**Urine small molecules of male Swiss Webster mice mono-colonized with Bacteroides thetaiotaomicron**

Germ-free adult male Swiss Webster mice were colonized by gavage with a single human gut bacterium, Bacteroides thetaiotaomicron, a prominent polysaccharide-degrading anaerobe, and kept on standard chow for four weeks. Urine was collected and its metabolites identified against a library of authentic standards using reversed-phase chromatography in positive ion mode.

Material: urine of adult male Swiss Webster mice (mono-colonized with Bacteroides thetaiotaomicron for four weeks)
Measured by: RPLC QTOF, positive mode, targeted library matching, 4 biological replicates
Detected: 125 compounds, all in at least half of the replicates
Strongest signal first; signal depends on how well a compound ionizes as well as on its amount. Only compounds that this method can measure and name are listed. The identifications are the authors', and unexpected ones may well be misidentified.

1. Creatinine
2. Isovalerylglycine
3. Phenylacetylglycine
4. Hexanoylglycine
5. Creatine
6. Choline
7. Xanthurenic acid
8. Guanidinoacetic acid
9. Leucine or Norleucine
10. Taurine
11. Betaine
12. Nicotinamide
13. Pantothenic acid
14. 1-Methylnicotinamide
15. Carnitine
16. Allantoin
17. Methionine
18. Kynurenic acid
19. Pyroglutamic acid
20. Trigonelline
21. N-Acetylglutamine
22. 2-Methylbutyrylglycine
23. N-Butyrylglycine
24. Glutamine
25. 5'-Methylthioadenosine
26. Adenosine
27. Phenylalanine
28. N6,N6,N6-Trimethyllysine
29. 2-Methylhippuric acid
30. Sphinganine
31. 4-Guanidinobutanoic acid
32. Indolelactic acid
33. Allo-isoleucine or Isoleucine
34. 3-Methylhistidine
35. Tyrosine
36. Tiglylglycine
37. N-Acetylleucine
38. Urocanic acid
39. Arginine
40. 4-Pyridoxic acid
41. 5-Hydroxytryptophan
42. 4-Acetamidobutanoic acid
43. Phenylacetic acid
44. Lumichrome
45. Imidazoleacetic acid
46. 3-Methylhistamine
47. N-Acetylmethionine
48. N-Acetyllysine
49. Tryptophan
50. Glycerophosphocholine
51. Syringic acid
52. Hexose phosphate
53. 5-Hydroxymethyl-2-furancarboxylic acid
54. Asparagine
55. Citric acid
56. Cytosine
57. 2-Methylglutaric acid
58. 4-Methylcatechol
59. Cystathionine
60. Homovanillic acid
61. N-Acetylglutamic acid
62. Methyl indole-3-acetate
63. 1-Aminocyclopropane-1-carboxylic acid
64. Indole-3-butyric acid
65. 5-Phenylvaleric acid
66. Hypoxanthine
67. Ferulic acid
68. Uridine
69. Palmitic acid
70. Histidine
71. Uracil
72. Hexosamine
73. 4-Hydroxybenzaldehyde
74. 5,6-Dihydrothymine
75. Levulinic acid
76. Homocitrulline
77. AICA riboside
78. Riboflavin
79. Suberylglycine
80. 3-Hydroxy-2-methyl-4-pyrone
81. 2-(4-Hydroxyphenyl)propionic acid
82. Thymidine
83. Cystine
84. Phosphocholine
85. Serine
86. Phenylacetylglutamine
87. Citrulline
88. Adipic acid
89. 1,6-Anhydroglucose
90. 2-Hydroxyphenylacetic acid
91. 4-Hydroxybenzoic acid
92. Lysine
93. Deoxycarnitine
94. N-Acetylneuraminic acid
95. Alanine or Beta-Alanine or Sarcosine
96. N-Acetylhexosamine
97. cAMP
98. Azelaic acid
99. 4-Aminophenol
100. Erythritol or Threitol
101. CAR 3:0
102. Cadaverine
103. Quinic acid
104. Acetylcarnitine
105. Guanosine
106. 3-Methylglutaconic acid
107. N-Acetylasparagine
108. Pyrogallol
109. Octanoylglycine
110. 3-Phenylpropionylglycine
111. AICAR
112. Carnosine
113. Sebacic acid
114. MG 14:0
115. 2-Aminobenzoic acid
116. N-Amidinoaspartic acid
117. 2-Aminoadipic acid
118. Inosine
119. Tryptophanamide
120. p-Coumaric acid
121. Pyridoxal
122. Indoleacetic acid
123. N6-Isopentenyladenine
124. 3-Methoxytyramine
125. 5-Methoxysalicylic acid

Creatinine leads the list, followed by acylglycines such as isovalerylglycine, phenylacetylglycine, hexanoylglycine and N-butyrylglycine, which are glycine conjugates of short-chain, branched and aromatic acids.